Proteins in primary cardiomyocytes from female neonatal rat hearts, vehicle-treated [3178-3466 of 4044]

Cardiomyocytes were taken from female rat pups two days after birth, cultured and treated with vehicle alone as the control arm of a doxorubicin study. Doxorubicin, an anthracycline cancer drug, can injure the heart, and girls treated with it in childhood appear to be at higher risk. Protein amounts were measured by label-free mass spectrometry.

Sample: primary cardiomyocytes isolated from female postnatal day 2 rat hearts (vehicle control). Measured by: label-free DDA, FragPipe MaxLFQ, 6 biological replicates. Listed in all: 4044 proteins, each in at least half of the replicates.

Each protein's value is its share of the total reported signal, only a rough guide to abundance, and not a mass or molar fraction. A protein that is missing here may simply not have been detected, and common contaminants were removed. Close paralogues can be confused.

rank,gene_name,description,share (ppm),detected_in
3178,Fgfr1op2,"FGFR1 oncogene partner 2, isoform CRA_a",16,4/6
3179,Spryd7,SPRY domain-containing protein 7,16,5/6
3180,Rbm20_predicted,RNA binding motif protein 20 (Predicted),16,4/6
3181,Fam32al1,Protein FAM32A,16,3/6
3182,Dnaja4,"DnaJ (Hsp40) homolog, subfamily A, member 4",16,4/6
3183,Bccip,BRCA2 and CDKN1A-interacting protein,16,4/6
3184,Me1,Malic enzyme,16,3/6
3185,Lrba,Lipopolysaccharide-responsive and beige-like anchor protein,16,5/6
3186,Rsf1,"RCG40672, isoform CRA_b",16,6/6
3187,Mrpl14,Large ribosomal subunit protein uL14m,16,5/6
3188,Mphosph10,U3 small nucleolar ribonucleoprotein protein MPP10,16,3/6
3189,rCG_46680,"RCG46680, isoform CRA_b",16,4/6
3190,LOC500726,Similar to KARP-1 binding protein 1,16,5/6
3191,rCG_46902,Nucleoporin SEH1,16,6/6
3192,Mgmt,Methylated-DNA--protein-cysteine methyltransferase,16,5/6
3193,Mrps5,Small ribosomal subunit protein uS5m,16,4/6
3194,Ankfy1,Rabankyrin-5,16,5/6
3195,Cdc37l1,Hsp90 co-chaperone Cdc37-like 1,16,3/6
3196,Trappc5,Trafficking protein particle complex subunit 5,16,5/6
3197,Ankrd40,Ankrd40 protein,16,5/6
3198,Pithd1,PITH domain-containing protein 1,16,4/6
3199,Aatf,"Apoptosis antagonizing transcription factor, isoform CRA_a",16,5/6
3200,Poldip3,Polymerase delta-interacting protein 3,16,4/6
3201,Gstm7,Glutathione S-transferase,16,5/6
3202,Rasa1,Ras GTPase-activating protein 1,16,4/6
3203,Tbce,Tubulin-specific chaperone E,16,5/6
3204,Eif4enif1,"RCG35971, isoform CRA_a",16,5/6
3205,rCG_36946,Ras-related protein Rap-2,16,4/6
3206,Gtpbp1,GTP-binding protein 1,16,5/6
3207,Desi1,Desumoylating isopeptidase 1,16,3/6
3208,Ypel5,Protein yippee-like,16,4/6
3209,Cox16,"Cytochrome c oxidase assembly protein COX16 homolog, mitochondrial",16,4/6
3210,Hsd17b8,(3R)-3-hydroxyacyl-CoA dehydrogenase,16,4/6
3211,Nup35,Nucleoporin NUP53,16,3/6
3212,rCG_32280,Dolichol-phosphate mannosyltransferase subunit 1,15,4/6
3213,Dnajc11,DnaJ homolog subfamily C member 11,15,4/6
3214,Septin6,Septin,15,3/6
3215,H1-9,Histone H1.9,15,4/6
3216,Creg1,"Cellular repressor of E1A-stimulated genes (Predicted), isoform CRA_b",15,3/6
3217,Laptm4a,Lysosomal-associated transmembrane protein 4A,15,3/6
3218,Cwc27,Spliceosome-associated protein CWC27 homolog,15,4/6
3219,Grb10,Growth factor receptor-bound protein 10,15,6/6
3220,Ppp4c,Serine/threonine-protein phosphatase,15,4/6
3221,Ncor2,Nuclear receptor corepressor 2,15,5/6
3222,Cul4b,Cullin-4B,15,4/6
3223,B4galt1,"Beta-1,4-galactosyltransferase",15,4/6
3224,rCG_61689,RCG61689,15,3/6
3225,Fcer1g,High affinity immunoglobulin epsilon receptor subunit gamma,15,5/6
3226,Slx9,Similar to C21orf70 protein,15,5/6
3227,Irgq_predicted,"Immunity-related GTPase family, Q (Predicted)",15,4/6
3228,Uros,Uroporphyrinogen-III synthase,15,5/6
3229,Isy1,Pre-mRNA-splicing factor ISY1 homolog,15,4/6
3230,Csnk1d,non-specific serine/threonine protein kinase,15,4/6
3231,Lcn2,"Lipocalin 2, isoform CRA_a",15,4/6
3232,Hdac1,Histone deacetylase,15,3/6
3233,Syf2,Pre-mRNA-splicing factor SYF2,15,5/6
3234,Pcdh7,"Protocadherin 7, isoform CRA_b",15,5/6
3235,Akt1,RAC-alpha serine/threonine-protein kinase,15,4/6
3236,Sec24a,"SEC24 related gene family, member A (S. cerevisiae) (Predicted)",15,5/6
3237,Lsp1,"Lymphocyte specific 1, isoform CRA_b",15,6/6
3238,LOC305633,Similar to Antxr2 protein,15,3/6
3239,rCG_20893,"RCG20893, isoform CRA_b",15,5/6
3240,Fmr1,Fragile X messenger ribonucleoprotein 1,15,5/6
3241,rCG_41127,"RCG41127, isoform CRA_b",15,4/6
3242,Tapbpl,Tapasin-related protein,15,4/6
3243,Eif2ak2,"Interferon-induced, double-stranded RNA-activated protein kinase",15,4/6
3244,Kif2a,Kinesin-like protein,15,6/6
3245,Prpf3,U4/U6 small nuclear ribonucleoprotein Prp3,15,5/6
3246,Endog,Endonuclease,15,4/6
3247,Mcm4,DNA replication licensing factor MCM4,15,3/6
3248,Icam2,Intercellular adhesion molecule 2,15,3/6
3249,Tyms,Thymidylate synthase,15,3/6
3250,rCG_49840,Coronin,15,4/6
3251,Ube2j1,Ubiquitin-conjugating enzyme E2 J1,15,3/6
3252,Myo1b,Myosin Ib,15,4/6
3253,Psat1,Phosphoserine aminotransferase,15,5/6
3254,Fam3a,Fam3a protein,15,4/6
3255,rCG_45729,RCG45729,15,4/6
3256,Ctdsp1,protein-serine/threonine phosphatase,15,4/6
3257,Xrcc1,DNA repair protein XRCC1,15,4/6
3258,RGD1561496_predicted,"alpha-1,2-Mannosidase",15,5/6
3259,Casp3,Caspase-3,15,4/6
3260,RGD1309696_predicted,Similar to KIAA2019 protein (Predicted),15,3/6
3261,Celf2,"CUG triplet repeat, RNA binding protein 2, isoform CRA_a",15,4/6
3262,P3h4,Endoplasmic reticulum protein SC65,15,3/6
3263,Specc1l,Cytospin-A,15,4/6
3264,Slc7a6os,Probable RNA polymerase II nuclear localization protein SLC7A6OS,14,4/6
3265,Dcaf7,DDB1- and CUL4-associated factor 7,14,4/6
3266,Pdk3,Protein-serine/threonine kinase,14,5/6
3267,Ap3s1,"Adaptor-related protein complex 3, sigma 1 subunit (Predicted), isoform CRA_b",14,5/6
3268,Copz2,Coatomer subunit zeta,14,3/6
3269,Eif2b2,Translation initiation factor eIF2B subunit beta,14,3/6
3270,Dhrs7,RCG62350,14,4/6
3271,Furin,Furin,14,4/6
3272,Reps1_predicted,RalBP1 associated Eps domain containing protein (Predicted),14,5/6
3273,rCG_28404,RCG28404,14,3/6
3274,Jcad,"RCG45278, isoform CRA_a",14,5/6
3275,Prpf4b,Serine/threonine-protein kinase PRP4 homolog,14,5/6
3276,Ddx18,ATP-dependent RNA helicase,14,5/6
3277,Strip1,Striatin-interacting protein 1,14,5/6
3278,Cdkn2b,"Cyclin-dependent kinase inhibitor 2B (P15, inhibits CDK4)",14,4/6
3279,Nln,"Neurolysin, mitochondrial",14,4/6
3280,Ttll12_predicted,"Tubulin tyrosine ligase-like family, member 12 (Predicted)",14,3/6
3281,Ggct,Gamma-glutamylcyclotransferase,14,4/6
3282,Hars2,histidine--tRNA ligase,14,3/6
3283,Arhgef1,Rho guanine nucleotide exchange factor 1,14,4/6
3284,Zcchc8,Zinc finger CCHC domain-containing protein 8,14,4/6
3285,Eif4e2_predicted,"Eukaryotic translation initiation factor 4E member 2 (Predicted), isoform CRA_d",14,3/6
3286,Mpdu1,Mannose-P-dolichol utilization defect 1 protein,14,6/6
3287,C3,Complement C3,14,3/6
3288,Ubxn6,UBX domain-containing protein 6,14,4/6
3289,Ap3m1,"Adaptor-related protein complex 3, mu 1 subunit, isoform CRA_b",14,4/6
3290,Cd276,CD276 antigen,14,3/6
3291,Cend1,C38 protein,14,3/6
3292,L2hgdh,"L-2-hydroxyglutarate dehydrogenase, mitochondrial",14,5/6
3293,Trip12,E3 ubiquitin-protein ligase,14,5/6
3294,Guk1,Guanylate kinase,14,3/6
3295,Cox19,Cytochrome c oxidase assembly protein COX19,14,4/6
3296,Prcp_predicted,Prolylcarboxypeptidase (Angiotensinase C) (Predicted),14,4/6
3297,Slu7,Pre-mRNA-splicing factor SLU7,14,4/6
3298,Fam169a,Hypothetical LOC310013,14,5/6
3299,MGC94954,RNA polymerase II-associated protein 3,14,5/6
3300,Elp2,Elongator complex protein 2,14,4/6
3301,Higd2a,"HIG1 domain family, member 2A",14,3/6
3302,Dnase2,Deoxyribonuclease-2-alpha,14,4/6
3303,Lig1,DNA ligase,14,5/6
3304,Mgst3,"Glutathione S-transferase 3, mitochondrial",14,3/6
3305,Psmb9,Proteasome subunit beta,14,3/6
3306,Gnpda1,Glucosamine-6-phosphate isomerase,14,3/6
3307,Tfeb,"Transcription factor EB, isoform CRA_a",14,4/6
3308,Mrpl2,Large ribosomal subunit protein uL2m,14,3/6
3309,Il1rn,Interleukin-1,14,5/6
3310,Pals1,Protein PALS1,14,5/6
3311,Arl1,ADP-ribosylation factor-like protein 1,14,3/6
3312,Csnk2a2,Casein kinase II subunit alpha,14,4/6
3313,Abr,Active breakpoint cluster region-related protein,14,5/6
3314,Abcc4,RCG36889,14,3/6
3315,Prkaa1,5'-AMP-activated protein kinase catalytic subunit alpha-1,14,3/6
3316,Ntan1,"RCG49780, isoform CRA_b",14,4/6
3317,Snrnp27,U4/U6.U5 small nuclear ribonucleoprotein 27 kDa protein,14,4/6
3318,Grn,Progranulin,14,3/6
3319,Man1a2,"alpha-1,2-Mannosidase",14,3/6
3320,Tfcp2,RCG50655,14,3/6
3321,Apip,Methylthioribulose-1-phosphate dehydratase,14,3/6
3322,Brox,BRO1 domain-containing protein BROX,13,4/6
3323,Cxcl3,C-X-C motif chemokine,13,5/6
3324,Ppm1f,Protein phosphatase 1F,13,3/6
3325,Pgpep1,Pyroglutamyl-peptidase I,13,3/6
3326,Echdc2,"Enoyl Coenzyme A hydratase domain containing 2 (Predicted), isoform CRA_a",13,4/6
3327,Zc3h11a,Zinc-finger CCCH domain-containing protein,13,4/6
3328,Cox7b,"Cytochrome c oxidase subunit 7B, mitochondrial",13,3/6
3329,Gde1,Glycerophosphodiester phosphodiesterase 1,13,3/6
3330,Ccdc86,Coiled-coil domain-containing protein 86,13,4/6
3331,Stk39,non-specific serine/threonine protein kinase,13,6/6
3332,rCG_53591,RCG53591,13,5/6
3333,Arfgef1,Brefeldin A-inhibited guanine nucleotide-exchange protein 1,13,5/6
3334,Sun1,"Unc-84 homolog A (C. elegans), isoform CRA_a",13,4/6
3335,Mrpl15,Large ribosomal subunit protein uL15m,13,3/6
3336,Fnta,Protein farnesyltransferase/geranylgeranyltransferase type-1 subunit alpha,13,4/6
3337,Wdr18,WD repeat-containing protein 18,13,4/6
3338,Ctsf,Cathepsin F,13,4/6
3339,RGD1308929_predicted,"LOC361614 (Predicted), isoform CRA_c",13,3/6
3340,Gtf2e2_predicted,"General transcription factor II E, polypeptide 2 (Beta subunit) (Predicted), isoform CRA_b",13,5/6
3341,Borcs7,BLOC-1-related complex subunit 7,13,4/6
3342,rCG_40120,Signal peptidase complex subunit 2,13,3/6
3343,Casc3,Protein CASC3,13,3/6
3344,Maff,"V-maf musculoaponeurotic fibrosarcoma oncogene family, protein F (Avian) (Predicted)",13,3/6
3345,Polr1g,DNA-directed RNA polymerase I subunit RPA34,13,5/6
3346,Commd7,COMM domain containing 7,13,4/6
3347,Nr3c1,Glucocorticoid receptor,13,6/6
3348,Ptgs1,Prostaglandin G/H synthase 1,13,4/6
3349,Add3,Gamma-adducin,13,3/6
3350,Rcor1_predicted,"REST corepressor 1 (Predicted), isoform CRA_b",13,4/6
3351,Farp1,"FERM, ARHGEF and pleckstrin domain-containing protein 1",13,4/6
3352,Clasp2,"RCG26070, isoform CRA_b",13,3/6
3353,Mrps10,Small ribosomal subunit protein uS10m,13,4/6
3354,Pfas,Phosphoribosylformylglycinamidine synthase,13,4/6
3355,Casc4_predicted,Protein GOLM2,13,3/6
3356,Chkb,Ethanolamine kinase,13,5/6
3357,Ugt1a2,UDP-glucuronosyltransferase,13,3/6
3358,Gnl1,Guanine nucleotide-binding protein-like 1,13,5/6
3359,Ubxn7,UBX domain-containing protein 7,13,4/6
3360,Bloc1s5,Biogenesis of lysosome-related organelles complex 1 subunit 5,13,5/6
3361,Prkacb,cAMP-dependent protein kinase catalytic subunit beta,13,3/6
3362,Samd4b,Sterile alpha motif domain containing 4B,13,4/6
3363,Flrt2,Leucine-rich repeat transmembrane protein FLRT2,13,5/6
3364,rCG_40279,Mini-chromosome maintenance complex-binding protein,13,4/6
3365,Txndc9,Thioredoxin domain-containing protein 9,13,3/6
3366,Hpf1,"Similar to 2700029M09Rik protein (Predicted), isoform CRA_b",13,5/6
3367,Tprkb,EKC/KEOPS complex subunit TPRKB,13,3/6
3368,Spg7,Spastic paraplegia 7 homolog (Human),13,4/6
3369,rCG_46446,"RCG46446, isoform CRA_b",13,4/6
3370,Rnf185,E3 ubiquitin-protein ligase RNF,13,3/6
3371,Miga2,Mitoguardin 2,13,5/6
3372,Selenbp1,Methanethiol oxidase,13,4/6
3373,Pkd2,Polycystin-2,13,5/6
3374,Agpat4,1-acyl-sn-glycerol-3-phosphate acyltransferase delta,13,4/6
3375,Daam1,Dishevelled associated activator of morphogenesis 1 (Predicted),13,4/6
3376,Sel1l,Protein sel-1 homolog 1,13,4/6
3377,Polr2b,DNA-directed RNA polymerase subunit beta,13,5/6
3378,Mapt,Microtubule-associated protein,13,4/6
3379,Ube2c,Ubiquitin-conjugating enzyme E2 C,13,5/6
3380,Bcs1l,Mitochondrial chaperone BCS1,13,5/6
3381,Galns,N-acetylgalactosamine-6-sulfatase,12,3/6
3382,Baz1b,Tyrosine-protein kinase BAZ1B,12,4/6
3383,Nudt19,Acyl-coenzyme A diphosphatase NUDT19,12,4/6
3384,Psme4,Proteasome activator complex subunit 4,12,4/6
3385,Kif1b,"Kinesin family member 1B, isoform CRA_c",12,4/6
3386,rCG_27663,"RCG27663, isoform CRA_a",12,4/6
3387,Nipsnap1,"4-nitrophenylphosphatase domain and non-neuronal SNAP25-like protein homolog 1 (C. elegans), isoform CRA_b",12,3/6
3388,Ube2q2l,Ubiquitin-conjugating enzyme E2 Q2,12,4/6
3389,Gpd2,"Glycerol-3-phosphate dehydrogenase, mitochondrial",12,5/6
3390,Stx18,Syntaxin-18,12,4/6
3391,Triap1,RCG21156,12,4/6
3392,Fnbp4,Formin-binding protein 4,12,4/6
3393,Bst2,Bone marrow stromal antigen 2,12,4/6
3394,Asmtl,"Acetylserotonin O-methyltransferase-like (Predicted), isoform CRA_a",12,3/6
3395,LOC312777,Transcription factor ETV6,12,4/6
3396,Coq4,"Ubiquinone biosynthesis protein COQ4 homolog, mitochondrial",12,3/6
3397,Itsn2,"Similar to Intersectin-2 (SH3 domain-containing protein 1B) (SH3P18) (SH3P18-like WASP-associated protein), isoform CRA_a",12,4/6
3398,Rragc,Ras-related GTP-binding protein,12,3/6
3399,Cyp20a1,"Cytochrome P450, family 20, subfamily A, polypeptide 1",12,5/6
3400,RGD1308772_predicted,Similar to KIAA0564 protein (Predicted),12,4/6
3401,Pcolce,"Procollagen C-endopeptidase enhancer protein, isoform CRA_a",12,5/6
3402,Nelfa,Wolf-Hirschhorn syndrome candidate 2 (Human),12,4/6
3403,Nfib,Nuclear factor 1,12,3/6
3404,Khdc4,KH homology domain-containing protein 4,12,5/6
3405,Prtfdc1,Hypoxanthine phosphoribosyltransferase,12,3/6
3406,Rbm5,RNA-binding protein 5,12,4/6
3407,Za20d3,AN1-type zinc finger protein 6,12,3/6
3408,Nif3l1,NIF3-like protein 1,12,3/6
3409,Slc38a2,Sodium-coupled neutral amino acid symporter 2,12,3/6
3410,Mvb12a,Multivesicular body subunit 12A,12,3/6
3411,rCG_30107,RCG30107,12,5/6
3412,Ssna1,"Sjogren's syndrome nuclear autoantigen 1 (Predicted), isoform CRA_a",12,4/6
3413,Amfr,E3 ubiquitin-protein ligase AMFR,12,4/6
3414,Utp14a,RCG53178,12,4/6
3415,Capn1,Calpain-1 catalytic subunit,12,4/6
3416,Abhd16a,Phosphatidylserine lipase ABHD16A,12,3/6
3417,Sltm,SAFB-like transcription modulator,12,4/6
3418,Pard6b,Par-6 (Partitioning defective 6) homolog beta (C. elegans) (Predicted),12,4/6
3419,Adi1,Acireductone dioxygenase,12,3/6
3420,Rrs1,Ribosome biogenesis regulatory protein,12,3/6
3421,Mrps30,"Mitochondrial ribosomal protein S30 (Predicted), isoform CRA_a",12,4/6
3422,Lims2,LIM and senescent cell antigen-like-containing domain protein,12,3/6
3423,rCG_63019,Ubiquitin-ribosomal protein eS31 fusion protein,12,3/6
3424,Nr2c2ap,Nuclear receptor 2C2-associated protein,12,3/6
3425,Fam20b,FAM20 C-terminal domain-containing protein,12,3/6
3426,Mrpl37,Large ribosomal subunit protein mL37,12,4/6
3427,Dapk3,non-specific serine/threonine protein kinase,12,3/6
3428,Ivns1abp,"Influenza virus NS1A binding protein (Predicted), isoform CRA_b",12,4/6
3429,Glul,Glutamine synthetase,12,3/6
3430,Cnot3_predicted,CCR4-NOT transcription complex subunit 3,12,3/6
3431,Ogfod3,2-oxoglutarate and iron-dependent oxygenase domain-containing protein 3,12,4/6
3432,Psen1,Presenilin,12,4/6
3433,Sncg,Gamma-synuclein,12,4/6
3434,Msra,Mitochondrial peptide methionine sulfoxide reductase,12,3/6
3435,Auh,"Methylglutaconyl-CoA hydratase, mitochondrial",12,3/6
3436,Ap1s2,AP complex subunit sigma,12,4/6
3437,Arih2,E3 ubiquitin-protein ligase ARIH2,12,3/6
3438,Usp4,Ubiquitin carboxyl-terminal hydrolase 4,12,4/6
3439,Itm2c,Integral membrane protein 2,11,4/6
3440,Ajuba,Ajuba homolog (Xenopus laevis),11,5/6
3441,Sec23b_predicted,Protein transport protein SEC23,11,4/6
3442,Yipf3,Protein YIPF3,11,5/6
3443,rCG_30890,DNA helicase,11,3/6
3444,Carm1,Histone-arginine methyltransferase CARM1,11,4/6
3445,Cmas,N-acylneuraminate cytidylyltransferase,11,3/6
3446,Commd10,COMM domain containing 10,11,3/6
3447,Slc4a2,Anion exchange protein,11,4/6
3448,Rnaset2,RCG44970,11,3/6
3449,Git2,"G protein-coupled receptor kinase-interactor 2, isoform CRA_b",11,4/6
3450,Unc119,Protein unc-119 homolog A,11,4/6
3451,Snx27,Sorting nexin-27,11,4/6
3452,Aagab,Alpha- and gamma-adaptin-binding protein p34,11,3/6
3453,LOC302680,Similar to CXORF15,11,5/6
3454,Rbm12,RNA-binding protein 12,11,4/6
3455,Gfpt2,glutamine--fructose-6-phosphate transaminase (isomerizing),11,5/6
3456,Mthfs,5-formyltetrahydrofolate cyclo-ligase,11,6/6
3457,Fam76b,Protein FAM76B,11,4/6
3458,Pigbos1,RCG56723,11,4/6
3459,F3,Tissue factor,11,4/6
3460,Cetn3,Centrin-3,11,3/6
3461,rCG_35876,RCG35876,11,3/6
3462,Ncbp3,Nuclear cap-binding protein subunit 3,11,3/6
3463,Cobl,Protein cordon-bleu,11,3/6
3464,Wipf1,WAS/WASL-interacting protein family member 1,11,4/6
3465,LOC499474,"Similar to osteopetrosis associated transmembrane protein 1, isoform CRA_a",11,4/6
3466,Med29,Mediator of RNA polymerase II transcription subunit 29,11,5/6